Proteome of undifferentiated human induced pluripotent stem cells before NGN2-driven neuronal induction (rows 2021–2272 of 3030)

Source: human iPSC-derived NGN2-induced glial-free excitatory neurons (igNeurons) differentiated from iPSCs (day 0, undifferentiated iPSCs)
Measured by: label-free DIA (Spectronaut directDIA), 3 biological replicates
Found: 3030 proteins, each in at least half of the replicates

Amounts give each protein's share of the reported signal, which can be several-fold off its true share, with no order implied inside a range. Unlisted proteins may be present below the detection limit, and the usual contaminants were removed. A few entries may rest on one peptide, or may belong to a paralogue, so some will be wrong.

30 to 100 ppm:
AAK1 – AP2-associated protein kinase 1 [Q2M2I8]
ABHD10 – Palmitoyl-protein thioesterase ABHD10, mitochondrial [Q9NUJ1]
ABHD12 – Lysophosphatidylserine lipase ABHD12 [Q8N2K0]
ABHD16A – Phosphatidylserine lipase ABHD16A [O95870]
ACP2 – Lysosomal acid phosphatase [P11117]
ACTR1A – Alpha-centractin [P61163]
ADCY8 – Adenylate cyclase type 8 [P40145]
ADK – Adenosine kinase [P55263]
AIDA – Axin interactor, dorsalization-associated protein [Q96BJ3]
AIMP1 – Aminoacyl tRNA synthase complex-interacting multifunctional protein 1 [Q12904]
AIP – AH receptor-interacting protein [O00170]
ALDH3A2 – Aldehyde dehydrogenase family 3 member A2 [P51648]
ANAPC1 – Anaphase-promoting complex subunit 1 [Q9H1A4]
ANKS1A – Ankyrin repeat and SAM domain-containing protein 1A [Q92625]
ANLN – Anillin [Q9NQW6]
ANXA11 – Annexin A11 [P50995]
AP3B2 – AP-3 complex subunit beta-2 [Q13367]
APOO – MICOS complex subunit MIC26 [Q9BUR5]
ARFGAP2 – ADP-ribosylation factor GTPase-activating protein 2 [Q8N6H7]
ARHGAP35 – Rho GTPase-activating protein 35 [Q9NRY4]
ARMCX2 – Armadillo repeat-containing X-linked protein 2 [Q7L311]
ARMCX3 – Armadillo repeat-containing X-linked protein 3 [Q9UH62]
ATP1A2 – Sodium/potassium-transporting ATPase subunit alpha-2 [P50993]
ATP2B3 – Plasma membrane calcium-transporting ATPase 3 [Q16720]
ATP2C1 – Calcium-transporting ATPase type 2C member 1 [P98194]
ATP6V0A1 – V-type proton ATPase 116 kDa subunit a 1 [Q93050]
ATP6V0A2 – V-type proton ATPase 116 kDa subunit a 2 [Q9Y487]
ATP6V1F – V-type proton ATPase subunit F [Q16864]
BCAP31 – B-cell receptor-associated protein 31 [P51572]
BPHL – Serine hydrolase BPHL [Q86WA6]
BPNT1 – 3'(2'),5'-bisphosphate nucleotidase 1 [O95861]
BRAT1 – Integrator complex assembly factor BRAT1 [Q6PJG6]
BRD2 – Bromodomain-containing protein 2 [P25440]
BSCL2 – Seipin [Q96G97]
BTAF1 – TATA-binding protein-associated factor 172 [O14981]
BTF3L4 – Transcription factor BTF3 homolog 4 [Q96K17]
BUB1B – Mitotic checkpoint serine/threonine-protein kinase BUB1 beta [O60566]
BUD31 – Protein BUD31 homolog [P41223]
C2CD4C – C2 calcium-dependent domain-containing protein 4C [Q8TF44]
CAMK1D – Calcium/calmodulin-dependent protein kinase type 1D [Q8IU85]
CC2D1A – Coiled-coil and C2 domain-containing protein 1A [Q6P1N0]
CCNB1 – G2/mitotic-specific cyclin-B1 [P14635]
CDC20 – Cell division cycle protein 20 homolog [Q12834]
CDC42BPB – Serine/threonine-protein kinase MRCK beta [Q9Y5S2]
CLTB – Clathrin light chain B [P09497]
CNOT3 – CCR4-NOT transcription complex subunit 3 [O75175]
CNP – 2',3'-cyclic-nucleotide 3'-phosphodiesterase [P09543]
COPS5 – COP9 signalosome complex subunit 5 [Q92905]
CRTAP – Cartilage-associated protein [O75718]
CTSB – Cathepsin B [P07858]
CTSV – Cathepsin L2 [O60911]
CTTNBP2NL – CTTNBP2 N-terminal-like protein [Q9P2B4]
DCAF13 – DDB1- and CUL4-associated factor 13 [Q9NV06]
DCUN1D1 – DCN1-like protein 1 [Q96GG9]
DDX52 – Probable ATP-dependent RNA helicase DDX52 [Q9Y2R4]
DHX16 – Pre-mRNA-splicing factor ATP-dependent RNA helicase DHX16 [O60231]
DHX38 – Pre-mRNA-splicing factor ATP-dependent RNA helicase PRP16 [Q92620]
DIABLO – Diablo IAP-binding mitochondrial protein [Q9NR28]
DLGAP5 – Disks large-associated protein 5 [Q15398]
DMXL2 – DmX-like protein 2 [Q8TDJ6]
DNAJB5 – DnaJ homolog subfamily B member 5 [O75953]
DNM1 – Dynamin-1 [Q05193]
DST – Dystonin [Q03001]
DTD1 – D-aminoacyl-tRNA deacylase 1 [Q8TEA8]
DYNLT1 – Dynein light chain Tctex-type 1 [P63172]
EIF2B4 – Translation initiation factor eIF2B subunit delta [Q9UI10]
ELP2 – Elongator complex protein 2 [Q6IA86]
EPCAM – Epithelial cell adhesion molecule [P16422]
EPPK1 – Epiplakin [P58107]
ETHE1 – Persulfide dioxygenase ETHE1, mitochondrial [O95571]
EXOC7 – Exocyst complex component 7 [Q9UPT5]
EXOSC9 – Exosome complex component RRP45 [Q06265]
FAF1 – FAS-associated factor 1 [Q9UNN5]
FAF2 – FAS-associated factor 2 [Q96CS3]
FAH – Fumarylacetoacetase [P16930]
FSD1 – Fibronectin type III and SPRY domain-containing protein 1 [Q9BTV5]
GALNT1 – Polypeptide N-acetylgalactosaminyltransferase 1 [Q10472]
GATAD2A – Transcriptional repressor p66-alpha [Q86YP4]
GATD1 – Glutamine amidotransferase-like class 1 domain-containing protein 1 [Q8NB37]
GBF1 – Golgi-specific brefeldin A-resistance guanine nucleotide exchange factor 1 [Q92538]
GINS2 – DNA replication complex GINS protein PSF2 [Q9Y248]
GMPR2 – GMP reductase 2 [Q9P2T1]
GNA11 – Guanine nucleotide-binding protein subunit alpha-11 [P29992]
GNA13 – Guanine nucleotide-binding protein subunit alpha-13 [Q14344]
GRB7 – Growth factor receptor-bound protein 7 [Q14451]
GTF3C4 – General transcription factor 3C polypeptide 4 [Q9UKN8]
HAGH – Hydroxyacylglutathione hydrolase, mitochondrial [Q16775]
HDAC1 – Histone deacetylase 1 [Q13547]
HEBP2 – Heme-binding protein 2 [Q9Y5Z4]
HGS – Hepatocyte growth factor-regulated tyrosine kinase substrate [O14964]
HNRNPH2 – Heterogeneous nuclear ribonucleoprotein H2 [P55795]
HP1BP3 – Heterochromatin protein 1-binding protein 3 [Q5SSJ5]
HSPA4L – Heat shock 70 kDa protein 4L [O95757]
HSPG2 – Basement membrane-specific heparan sulfate proteoglycan core protein [P98160]
INPP4A – Inositol polyphosphate-4-phosphatase type I A [Q96PE3]
INTS3 – Integrator complex subunit 3 [Q68E01]
IQGAP2 – Ras GTPase-activating-like protein IQGAP2 [Q13576]
IRF2BPL – Probable E3 ubiquitin-protein ligase IRF2BPL [Q9H1B7]
ITGB5 – Integrin beta-5 [P18084]
JAM3 – Junctional adhesion molecule C [Q9BX67]
KIF21A – Kinesin-like protein KIF21A [Q7Z4S6]
KLC2 – Kinesin light chain 2 [Q9H0B6]
KNTC1 – Kinetochore-associated protein 1 [P50748]
KPNA1 – Importin subunit alpha-5 [P52294]
KRAS – GTPase KRas [P01116]
LARP4 – La-related protein 4 [Q71RC2]
LAS1L – Ribosomal biogenesis protein LAS1L [Q9Y4W2]
LEMD3 – Inner nuclear membrane protein Man1 [Q9Y2U8]
LIMA1 – LIM domain and actin-binding protein 1 [Q9UHB6]
LTV1 – Protein LTV1 homolog [Q96GA3]
LUZP1 – Leucine zipper protein 1 [Q86V48]
MAN2B1 – Lysosomal alpha-mannosidase [O00754]
MAP2K2 – Dual specificity mitogen-activated protein kinase kinase 2 [P36507]
MAP2K4 – Dual specificity mitogen-activated protein kinase kinase 4 [P45985]
MAP4K4 – Mitogen-activated protein kinase kinase kinase kinase 4 [O95819]
MAP7 – Ensconsin [Q14244]
MAPK14 – Mitogen-activated protein kinase 14 [Q16539]
MAPRE2 – Microtubule-associated protein RP/EB family member 2 [Q15555]
MDK – Midkine [P21741]
MEX3A – RNA-binding protein MEX3A [A1L020]
MKI67 – Proliferation marker protein Ki-67 [P46013]
MMUT – Methylmalonyl-CoA mutase, mitochondrial [P22033]
MON2 – Protein MON2 homolog [Q7Z3U7]
MRI1 – Methylthioribose-1-phosphate isomerase [Q9BV20]
MRM3 – rRNA methyltransferase 3, mitochondrial [Q9HC36]
MRPL13 – Large ribosomal subunit protein uL13m [Q9BYD1]
MRPL47 – Large ribosomal subunit protein uL29m [Q9HD33]
MRPS22 – Small ribosomal subunit protein mS22 [P82650]
MSI1 – RNA-binding protein Musashi homolog 1 [O43347]
MTCH1 – Mitochondrial carrier homolog 1 [Q9NZJ7]
MTDH – Protein LYRIC [Q86UE4]
MTOR – Serine/threonine-protein kinase mTOR [P42345]
MTPN – Myotrophin [P58546]
NAA10 – N-alpha-acetyltransferase 10 [P41227]
NCSTN – Nicastrin [Q92542]
NDUFAF4 – NADH dehydrogenase [ubiquinone] 1 alpha subcomplex assembly factor 4 [Q9P032]
NDUFB9 – NADH dehydrogenase [ubiquinone] 1 beta subcomplex subunit 9 [Q9Y6M9]
NELFE – Negative elongation factor E [P18615]
NFATC2IP – NFATC2-interacting protein [Q8NCF5]
NME4 – Nucleoside diphosphate kinase, mitochondrial [O00746]
NOP2 – 28S rRNA (cytosine(4447)-C(5))-methyltransferase [P46087]
NPC1 – NPC intracellular cholesterol transporter 1 [O15118]
NSUN5 – 28S rRNA (cytosine-C(5))-methyltransferase [Q96P11]
NUDT9 – ADP-ribose pyrophosphatase, mitochondrial [Q9BW91]
NUMA1 – Nuclear mitotic apparatus protein 1 [Q14980]
NUP153 – Nuclear pore complex protein Nup153 [P49790]
NVL – Nuclear valosin-containing protein-like [O15381]
ORC5 – Origin recognition complex subunit 5 [O43913]
PC – Pyruvate carboxylase, mitochondrial [P11498]
PCID2 – PCI domain-containing protein 2 [Q5JVF3]
PCYT2 – Ethanolamine-phosphate cytidylyltransferase [Q99447]
PDCD10 – Programmed cell death protein 10 [Q9BUL8]
PGM2 – Phosphopentomutase [Q96G03]
PGM3 – Phosphoacetylglucosamine mutase [O95394]
PICALM – Phosphatidylinositol-binding clathrin assembly protein [Q13492]
PIK3R4 – Phosphoinositide 3-kinase regulatory subunit 4 [Q99570]
PKN1 – Serine/threonine-protein kinase N1 [Q16512]
PML – Protein PML [P29590]
PMS1 – PMS1 protein homolog 1 [P54277]
POLDIP2 – Polymerase delta-interacting protein 2 [Q9Y2S7]
POLR2C – DNA-directed RNA polymerase II subunit RPB3 [P19387]
PPIF – Peptidyl-prolyl cis-trans isomerase F, mitochondrial [P30405]
PPIG – Peptidyl-prolyl cis-trans isomerase G [Q13427]
PPIL4 – Peptidyl-prolyl cis-trans isomerase-like 4 [Q8WUA2]
PPIP5K2 – Inositol hexakisphosphate and diphosphoinositol-pentakisphosphate kinase 2 [O43314]
PPME1 – Protein phosphatase methylesterase 1 [Q9Y570]
PPP1R10 – Serine/threonine-protein phosphatase 1 regulatory subunit 10 [Q96QC0]
PPP2R1B – Serine/threonine-protein phosphatase 2A 65 kDa regulatory subunit A beta isoform [P30154]
PPP2R5E – Serine/threonine-protein phosphatase 2A 56 kDa regulatory subunit epsilon isoform [Q16537]
PPP4C – Serine/threonine-protein phosphatase 4 catalytic subunit [P60510]
PPP4R2 – Serine/threonine-protein phosphatase 4 regulatory subunit 2 [Q9NY27]
PPP6R3 – Serine/threonine-protein phosphatase 6 regulatory subunit 3 [Q5H9R7]
PRAF2 – PRA1 family protein 2 [O60831]
PRIM1 – DNA primase small subunit [P49642]
PRKRA – Interferon-inducible double-stranded RNA-dependent protein kinase activator A [O75569]
PRP4K – Serine/threonine-protein kinase PRP4 homolog [Q13523]
PRRC2B – Protein PRRC2B [Q5JSZ5]
PRTFDC1 – Phosphoribosyltransferase domain-containing protein 1 [Q9NRG1]
PSME2 – Proteasome activator complex subunit 2 [Q9UL46]
PTMA – Prothymosin alpha [P06454]
PTRHD1 – Putative peptidyl-tRNA hydrolase PTRHD1 [Q6GMV3]
PUS1 – Pseudouridylate synthase 1 homolog [Q9Y606]
PXDN – Peroxidasin homolog [Q92626]
PXN – Paxillin [P49023]
PYCARD – Apoptosis-associated speck-like protein containing a CARD [Q9ULZ3]
QKI – KH domain-containing RNA-binding protein QKI [Q96PU8]
RAB1B – Ras-related protein Rab-1B [Q9H0U4]
RAB4A – Ras-related protein Rab-4A [P20338]
RAB5B – Ras-related protein Rab-5B [P61020]
RAD21 – Double-strand-break repair protein rad21 homolog [O60216]
RANBP3 – Ran-binding protein 3 [Q9H6Z4]
RBM27 – RNA-binding protein 27 [Q9P2N5]
RCL1 – RNA 3'-terminal phosphate cyclase-like protein [Q9Y2P8]
RCOR2 – REST corepressor 2 [Q8IZ40]
RFC1 – Replication factor C subunit 1 [P35251]
RNF214 – RING finger protein 214 [Q8ND24]
ROCK1 – Rho-associated protein kinase 1 [Q13464]
RPL22L1 – Ribosomal protein eL22-like [Q6P5R6]
RPP30 – Ribonuclease P protein subunit p30 [P78346]
SARS2 – Serine--tRNA ligase, mitochondrial [Q9NP81]
SCAMP3 – Secretory carrier-associated membrane protein 3 [O14828]
SCRN1 – Secernin-1 [Q12765]
SEC24A – Protein transport protein Sec24A [O95486]
SETD1A – Histone-lysine N-methyltransferase SETD1A [O15047]
SGPL1 – Sphingosine-1-phosphate lyase 1 [O95470]
SH3GLB1 – Endophilin-B1 [Q9Y371]
SH3GLB2 – Endophilin-B2 [Q9NR46]
SHPK – Sedoheptulokinase [Q9UHJ6]
SHTN1 – Shootin-1 [A0MZ66]
SLC12A9 – Solute carrier family 12 member 9 [Q9BXP2]
SLC25A11 – Mitochondrial 2-oxoglutarate/malate carrier protein [Q02978]
SLC25A24 – Mitochondrial adenyl nucleotide antiporter SLC25A24 [Q6NUK1]
SLC2A3 – Solute carrier family 2, facilitated glucose transporter member 3 [P11169]
SMCHD1 – Structural maintenance of chromosomes flexible hinge domain-containing protein 1 [A6NHR9]
SMG1 – Serine/threonine-protein kinase SMG1 [Q96Q15]
SNAP23 – Synaptosomal-associated protein 23 [O00161]
SOD2 – Superoxide dismutase [Mn], mitochondrial [P04179]
SON – Protein SON [P18583]
STAU1 – Double-stranded RNA-binding protein Staufen homolog 1 [O95793]
STEEP1 – STING ER exit protein [Q9H5V9]
STX8 – Syntaxin-8 [Q9UNK0]
SUMF2 – Inactive C-alpha-formylglycine-generating enzyme 2 [Q8NBJ7]
SUPT6H – Transcription elongation factor SPT6 [Q7KZ85]
SUSD2 – Sushi domain-containing protein 2 [Q9UGT4]
TACC2 – Transforming acidic coiled-coil-containing protein 2 [O95359]
TATDN1 – Deoxyribonuclease TATDN1 [Q6P1N9]
TBL1XR1 – F-box-like/WD repeat-containing protein TBL1XR1 [Q9BZK7]
TBL3 – Transducin beta-like protein 3 [Q12788]
TELO2 – Telomere length regulation protein TEL2 homolog [Q9Y4R8]
THOC2 – THO complex subunit 2 [Q8NI27]
TLN2 – Talin-2 [Q9Y4G6]
TMEM106B – Transmembrane protein 106B [Q9NUM4]
TMX4 – Thioredoxin-related transmembrane protein 4 [Q9H1E5]
TOE1 – Target of EGR1 protein 1 [Q96GM8]
TP53I3 – Quinone oxidoreductase PIG3 [Q53FA7]
TRIM25 – E3 ubiquitin/ISG15 ligase TRIM25 [Q14258]
UBE4A – Ubiquitin conjugation factor E4 A [Q14139]
UBR7 – Putative E3 ubiquitin-protein ligase UBR7 [Q8N806]
UPF3B – Regulator of nonsense transcripts 3B [Q9BZI7]
USP24 – Ubiquitin carboxyl-terminal hydrolase 24 [Q9UPU5]
VKORC1L1 – Vitamin K epoxide reductase complex subunit 1-like protein 1 [Q8N0U8]
VPS50 – Syndetin [Q96JG6]
VWA5A – von Willebrand factor A domain-containing protein 5A [O00534]
WASF2 – Actin-binding protein WASF2 [Q9Y6W5]
WDR37 – WD repeat-containing protein 37 [Q9Y2I8]
WDR82 – WD repeat-containing protein 82 [Q6UXN9]
YME1L1 – ATP-dependent zinc metalloprotease YME1L1 [Q96TA2]
ZC3H4 – Zinc finger CCCH domain-containing protein 4 [Q9UPT8]
ZFR – Zinc finger RNA-binding protein [Q96KR1]
ZMYND8 – MYND-type zinc finger-containing chromatin reader ZMYND8 [Q9ULU4]
ZNF638 – Zinc finger protein 638 [Q14966]
ZPR1 – Zinc finger protein ZPR1 [O75312]